# DYNLL2 – Dynein light chain 2, cytoplasmic, Homo sapiens (entries 1 to 224 of 674)

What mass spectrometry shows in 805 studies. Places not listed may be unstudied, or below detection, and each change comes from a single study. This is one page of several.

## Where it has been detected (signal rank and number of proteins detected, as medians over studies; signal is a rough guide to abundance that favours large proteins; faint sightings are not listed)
- sperm [#99 of 2600 (9 studies, middle half 66 to 440)]
- occipital cortex [#230 of 3800 (1 study)]
- colon cancer cells [#300 of 6100 (1 study)]
- parietal cortex [#240 of 3700 (1 study)]
- HFF-1 cells (Homo sapiens with Monkeypox virus) [#220 of 3000 (1 study)]
- articular chondrocytes [#350 of 7200 (1 study)]
- interventricular septum [#320 of 5400 (1 study)]
- Merkel cell carcinoma xenograft tumor (Homo sapiens with Mus musculus) [#450 of 11000 (1 study)]
- memory T cells [#330 of 5500 (1 study)]
- OPM-2 cells [#420 of 8100 (1 study)]
- iPSC-derived midbrain dopaminergic neurons [#390 of 6800 (2 studies, 63 to 720)]
- HMEC-1 cells [#280 of 3300 (1 study)]
- high-grade glioma [#340 of 4600 (1 study)]
- brain organoids (Homo sapiens with Oropouche virus) [#360 of 5200 (1 study)]
- temporal lobe [#320 of 3800 (1 study)]
- naive T cells [#390 of 5400 (1 study)]
- white matter [#270 of 2600 (5 studies, 200 to 480)]
- HPNE cells [#390 of 4900 (1 study)]
- LP-1 cells [#500 of 8100 (1 study)]
- glioblastoma primary cells [#320 of 3200 (1 study)]
- brain [#380 of 4500 (2 studies, 330 to 420)]
- semen [#200 of 1300 (2 studies, 75 to 340)]
- medulla oblongata [#310 of 2900 (1 study)]
- HPAF-II cells [#410 of 4900 (1 study)]
- umbilical cord blood [#290 of 2200 (1 study)]
- WaGa cells (Homo sapiens with Merkel cell polyomavirus) [#430 of 4200 (1 study)]
- hippocampus [#440 of 4100 (3 studies, 260 to 780)]
- alveolar type 2 epithelial cells [#350 of 2600 (1 study)]
- neurons [#530 of 5800 (1 study)]
- ovarian tumor [#640 of 7300 (3 studies, 620 to 4000)]
- PeTa cells [#460 of 3700 (1 study)]
- ALL-SIL cells [#450 of 3300 (1 study)]
- LGG275 astrocytoma cells [#580 of 5300 (1 study)]
- right atrial appendage [#520 of 3900 (1 study)]
- frontal cortex [#490 of 3500 (6 studies, 190 to 930)]
- jejunal enteroids [#680 of 6700 (1 study)]
- LOUCY cells [#510 of 3600 (1 study)]
- double-positive cells [#660 of 5800 (1 study)]
- P12-ICHIKAWA cells [#510 of 3300 (1 study)]
- appendix [#400 of 2000 (1 study)]
- colon goblet cells [#730 of 6800 (1 study)]
- neural stem cell spheroids [#460 of 2600 (1 study)]
- KARPAS-45 cells [#520 of 3400 (1 study)]
- left ventricle myocardium [#470 of 2700 (2 studies, 320 to 620)]
- retinal pigment epithelium [#770 of 7100 (1 study)]
- trophoblast stem cells [#600 of 4400 (1 study)]
- MKL-1 cells (Homo sapiens with Merkel cell polyomavirus) [#570 of 3900 (1 study)]
- temporal cortex [#670 of 5300 (1 study)]
- enteroids [#730 of 6300 (1 study)]
- cerebral cortex [#630 of 4700 (4 studies, 300 to 2800)]
- left atrium [#680 of 5300 (1 study)]
- colon organoids [#810 of 7500 (1 study)]
- left ventricle [#670 of 5000 (5 studies, 440 to 1800)]
- DAOY cells [#790 of 7000 (1 study)]
- CuFi-5 cells [#580 of 3700 (1 study)]
- infrarenal aorta [#470 of 2300 (1 study)]
- LN-18 cells [#460 of 2300 (1 study)]
- ReN-derived astrocytes [#470 of 2300 (1 study)]
- placenta [#490 of 2500 (1 study)]
- CCRF-CEM cells [#590 of 3600 (1 study)]
- LS174T cells [#580 of 3500 (1 study)]
- amygdala [#410 of 1700 (1 study)]
- adipose tissue mast cells [#540 of 3000 (1 study)]
- urinary bladder [#680 of 4600 (1 study)]
- thymus [#560 of 3100 (1 study)]
- PEER cells [#590 of 3400 (1 study)]
- HPB-ALL cells [#580 of 3200 (1 study)]
- pluripotent stem cells [#780 of 5600 (1 study)]
- tonsil [#490 of 2200 (1 study)]
- HSC-6 cells [#600 of 3200 (1 study)]
- 1411H cells [#490 of 2100 (1 study)]
- adrenal gland [#650 of 3600 (1 study)]
- frontal lobe [#590 of 3000 (1 study)]
- teratoma [#640 of 3400 (1 study)]
- H4 cells [#780 of 5100 (1 study)]
- left atrial appendage [#510 of 2200 (1 study)]
- jejunal enterocytes [#870 of 6200 (1 study)]
- MOLT-16 cells [#650 of 3400 (1 study)]
- AML cells [#820 of 5400 (2 studies, 510 to 1100)]
- ovary [#670 of 3600 (2 studies, 640 to 700)]
- HSB-2 cells [#650 of 3300 (1 study)]
- cerebellum [#690 of 3700 (5 studies, 200 to 1400)]
- HUVEC-CS cells [#870 of 5900 (1 study)]
- SW48 cells [#660 of 3400 (1 study)]
- neural retina [#320 of 810 (1 study)]
- QH cells [#680 of 3500 (1 study)]
- HEL cells [#850 of 5500 (1 study)]
- AML blasts [#820 of 5000 (1 study)]
- CD3+ T cells [#640 of 3100 (1 study)]
- colon [#760 of 4300 (5 studies, 360 to 2200)]
- neural progenitor cells [#1000 of 7300 (3 studies, 880 to 1500)]
- SGBS preadipocytes [#600 of 2600 (1 study)]
- substantia nigra [#840 of 4800 (3 studies, 100 to 3500)]
- glomerulus [#420 of 1200 (2 studies, 390 to 440)]
- adrenal medulla [#600 of 2400 (1 study)]
- seminal vesicle [#520 of 1800 (1 study)]
- jejunal mucosa [#980 of 6400 (1 study)]
- SUP-T1 cells [#630 of 2700 (2 studies, 630 to 640)]
- skin-derived mast cells [#790 of 4100 (1 study)]
- transplanted colon organoids [#850 of 4700 (1 study)]
- cardiac organoids [#890 of 5100 (2 studies, 430 to 1400)]
- lymph node [#560 of 2000 (1 study)]
- BeWo b30 cells [#790 of 4000 (1 study)]
- naive pluripotent stem cells [#830 of 4300 (1 study)]
- cancer-associated fibroblasts [#1000 of 6700 (2 studies, 780 to 1300)]
- brain microvascular endothelial cells [#1000 of 6300 (2 studies, 680 to 1400)]
- CD34+ bone marrow cells [#820 of 4100 (1 study)]
- induced neurons [#1000 of 6200 (5 studies, 460 to 1400)]
- tumor interstitial fluid [#620 of 2200 (1 study)]
- conventional CD4+ T cells [#720 of 3000 (1 study)]
- anus [#670 of 2600 (1 study)]
- peripheral blood AML blasts [#990 of 5500 (1 study)]
- bone marrow [#820 of 3800 (2 studies, 540 to 1100)]
- right ventricle myocardium [#680 of 2600 (1 study)]
- patient-derived glioblastoma cells [#860 of 4100 (1 study)]
- MV4-11 cells [#1200 of 7400 (3 studies, 920 to 1500)]
- lens [#420 of 980 (1 study)]
- amnion [#630 of 2100 (1 study)]
- pluripotent stem cell-derived neurons [#880 of 4100 (1 study)]
- heart [#770 of 3100 (2 studies, 640 to 900)]
- EBC-1 cells [#980 of 5000 (2 studies, 840 to 1100)]
- induced pluripotent stem cells [#1200 of 7700 (10 studies, middle half 1100 to 3100)]
- regulatory T cells [#780 of 3100 (1 study)]
- SCC-25 cells [#810 of 3300 (1 study)]
- pheochromocytoma cells [#860 of 3600 (1 study)]
- skin mast cells [#770 of 2900 (1 study)]
- H1975 cells [#790 of 3000 (1 study)]
- brainstem [#910 of 4000 (1 study)]
- OE33 cells [#880 of 3700 (1 study)]
- low-grade serous ovarian carcinoma cell lines [#1100 of 5500 (1 study)]
- paraganglioma [#850 of 3500 (1 study)]
- stratum corneum [#860 of 3500 (1 study)]
- RPTEC/TERT1 cells [#850 of 3300 (2 studies, 790 to 920)]
- PC-3 cells [#1100 of 5800 (4 studies, 470 to 2000)]
- CD4+CCR6+ T cells [#1000 of 5000 (1 study)]
- intracellular in epithelial cells (Pseudomonas aeruginosa with Homo sapiens) [#980 of 4200 (1 study)]
- dorsolateral prefrontal cortex [#800 of 2800 (1 study)]
- PSN1 cells [#1400 of 8900 (1 study)]
- muscle-tendon tissue [#830 of 3000 (1 study)]
- mobilized peripheral blood CD34+ cells [#1400 of 8300 (1 study)]
- visceral adipose tissue [#670 of 1900 (2 studies, 620 to 710)]
- leukemic stem/progenitor cells [#1300 of 7800 (1 study)]
- Flp-In 293 cells [#1300 of 7700 (1 study)]
- thyroid [#690 of 2000 (2 studies, 620 to 760)]
- exocrine pancreas parenchyma [#1200 of 5900 (1 study)]
- kidney [#840 of 3000 (5 studies, 600 to 2400)]
- MO3.13 cells [#780 of 2600 (2 studies, 700 to 870)]
- heart left ventricle [#820 of 2800 (4 studies, 640 to 3100)]
- right atrium [#1100 of 5200 (2 studies, 1000 to 1200)]
- N/TERT keratinocytes [#1100 of 4700 (1 study)]
- CD4+ CAR-T cells [#1100 of 5100 (1 study)]
- macrophages [#970 of 3900 (1 study)]
- bile [#700 of 2000 (2 studies, 500 to 910)]
- cancer cell lines [#1300 of 6600 (1 study)]
- 22Rv1 cells [#1100 of 5100 (6 studies, 530 to 1400)]
- subcutaneous adipose tissue [#700 of 1900 (2 studies, 630 to 760)]
- iPSC-derived astrocytes [#1200 of 6000 (2 studies, 910 to 1500)]
- mural thrombus [#660 of 1700 (1 study)]
- HT-29 cells [#1400 of 7500 (5 studies, 630 to 2000)]
- cerebral organoids [#1200 of 5400 (7 studies, 750 to 1700)]
- reticulocytes [#550 of 1200 (1 study)]
- middle temporal gyrus [#920 of 3200 (1 study)]
- bone marrow reticulocytes [#680 of 1700 (1 study)]
- colon submucosa/wall [#900 of 3000 (1 study)]
- PNT1A cells [#1200 of 5300 (1 study)]
- lymphoma cell lines [#1600 of 9100 (1 study)]
- Capan-2 cells [#1000 of 3600 (2 studies, 460 to 1500)]
- iPSC-derived macrophages [#1600 of 9100 (1 study)]
- skin organoid epidermis [#1400 of 7100 (1 study)]
- bronchoalveolar lavage fluid [#740 of 1900 (2 studies, 590 to 880)]
- iPSC-derived retinal pigment epithelium [#1500 of 7600 (1 study)]
- HEK293 Flp-In cells [#1600 of 8400 (1 study)]
- HFF-1 cells [#1300 of 6000 (2 studies, 250 to 2400)]
- pancreatic tumor [#1300 of 5700 (2 studies, 1000 to 1600)]
- sensorimotor cortex [#990 of 3200 (1 study)]
- pancreatic stroma [#1300 of 5300 (1 study)]
- Huh7 xenograft tumor (Homo sapiens with Mus musculus) [#1200 of 4400 (1 study)]
- MCF7 cells [#1200 of 4600 (25 studies, middle half 650 to 1700)]
- chorionic villus [#460 of 680 (1 study)]
- IMR-32 cells [#1000 of 3200 (1 study)]
- HaCaT cells [#1200 of 4900 (4 studies, 200 to 3000)]
- prostate [#900 of 2500 (3 studies, 670 to 1100)]
- SiHa cells [#680 of 1400 (1 study)]
- A549 cells (Homo sapiens with Influenza A virus) [#1700 of 8600 (3 studies, 1500 to 5900)]
- red blood cells [#560 of 930 (1 study)]
- dermal fibroblasts [#1200 of 4500 (4 studies, 770 to 1700)]
- blood [#1100 of 3400 (1 study)]
- GAMG cells [#1500 of 6600 (1 study)]
- hepatocytes [#1100 of 3400 (6 studies, 760 to 1300)]
- HepaRG cells [#900 of 2300 (2 studies, 560 to 1200)]
- primary hepatocytes [#1300 of 4900 (3 studies, 550 to 2300)]
- diffuse intrinsic pontine glioma cells [#970 of 2600 (1 study)]
- liver [#1300 of 4800 (13 studies, middle half 1000 to 1600)]
- C-33 A cells [#700 of 1400 (1 study)]
- olfactory bulb [#1100 of 3000 (2 studies, 780 to 1300)]
- iPSC-derived neurons [#1300 of 4600 (3 studies, 1100 to 2600)]
- peripheral blood leukemia cells [#1400 of 5600 (3 studies, 1400 to 1500)]
- kidney organoids [#1200 of 3800 (2 studies, 840 to 1500)]
- U937 cells [#1500 of 6400 (3 studies, 1100 to 3300)]
- skeletal muscle [#900 of 2100 (12 studies, middle half 700 to 1300)]
- retina [#1200 of 4100 (2 studies, 520 to 2000)]
- MCF10A cells [#1600 of 6500 (4 studies, 590 to 3800)]
- valve interstitial cells [#1700 of 7600 (1 study)]
- embryonic stem cells [#1800 of 8100 (4 studies, 560 to 3900)]
- skeletal muscle fibers [#850 of 1800 (3 studies, 810 to 1100)]
- cortical organoids [#1400 of 4900 (3 studies, 380 to 2800)]
- monocyte-derived dendritic cells [#940 of 2100 (1 study)]
- chronic lymphocytic leukemia cells [#1200 of 3600 (2 studies, 860 to 1600)]
- endometrium [#1300 of 4000 (1 study)]
- craniopharyngioma [#1200 of 3600 (1 study)]
- BT-474 cells [#1600 of 5800 (4 studies, 560 to 2700)]
- U2OS cells [#1600 of 5900 (14 studies, middle half 1400 to 2600)]
- MOLT-4 cells [#1600 of 6100 (1 study)]
- uterine fluid [#1000 of 2400 (1 study)]
- iPSC-derived neural stem cells (Homo sapiens with Dengue virus) [#800 of 1500 (1 study)]
- iPSC-derived neural stem cells (Homo sapiens with Zika virus) [#810 of 1500 (1 study)]
- keratinocytes [#1300 of 4000 (3 studies, 500 to 1900)]
- iPSC-derived midbrain progenitor cells [#1700 of 6700 (1 study)]
- H460 cells [#1100 of 3000 (1 study)]
- B cells [#1500 of 4900 (2 studies, 380 to 2600)]
- rectal cancer [#1300 of 4000 (1 study)]
- lung [#1100 of 2600 (7 studies, 350 to 4000)]
- HCA2 fibroblasts [#940 of 2000 (1 study)]
- hepatocyte spheroids [#1200 of 3200 (3 studies, 920 to 2100)]